PA14_73140 – Putative cyclopropan-fatty-acyl-phospholipid synthase, Pseudomonas aeruginosa [A0A0H2ZIV3]

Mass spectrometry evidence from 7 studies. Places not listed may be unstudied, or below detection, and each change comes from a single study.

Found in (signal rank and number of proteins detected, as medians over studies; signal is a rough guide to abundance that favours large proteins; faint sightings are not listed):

- cultured cells — #1200 of 2600 (6 studies, 520 to 1600)

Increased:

- 6 h vs 1 h of growth, in Pseudomonas aeruginosa PA14 liquid cultures: 3x (n=4)
- 10 h vs 1 h of growth, in Pseudomonas aeruginosa PA14 liquid cultures: 2x (n=4)

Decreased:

- 24 h carbon starvation (after nitrogen starvation) vs 48 h nitrogen starvation, in Pseudomonas aeruginosa UCBPP-PA14 cells in MOPS minimal medium: 1.8x (n=4)
- nutrient-replete growth vs 48 h nitrogen starvation, in Pseudomonas aeruginosa UCBPP-PA14 cells in MOPS minimal medium: 3.4x (n=4)